## Macaca fascicularis ATP6V1D (V-type proton ATPase subunit D)

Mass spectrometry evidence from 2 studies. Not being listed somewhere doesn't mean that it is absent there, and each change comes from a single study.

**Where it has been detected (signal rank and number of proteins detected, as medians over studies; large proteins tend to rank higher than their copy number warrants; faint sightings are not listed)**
cerebral cortex | rank 570 of 5300 (1 study)
spinal cord | rank 1300 of 5200 (1 study)

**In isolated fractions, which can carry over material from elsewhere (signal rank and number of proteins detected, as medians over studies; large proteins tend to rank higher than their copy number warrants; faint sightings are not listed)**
cerebral cortex, synaptosomes | rank 2300 of 7900 (1 study)